# Sus scrofa XP_020932267.1 activated RNA polymerase II transcriptional coactivator p15

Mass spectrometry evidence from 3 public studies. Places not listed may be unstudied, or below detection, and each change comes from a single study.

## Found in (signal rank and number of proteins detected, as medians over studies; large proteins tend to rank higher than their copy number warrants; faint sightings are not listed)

  muscle satellite cells [no. 540 of 2700 (1 study)]
  heart [no. 780 of 1700 (1 study)]
  skeletal muscle [no. 890 of 1800 (2 studies, 880 to 900)]
  skeletal muscle (thigh) [no. 920 of 1700 (1 study)]
  skeletal muscle (upper arm) [no. 1000 of 1600 (1 study)]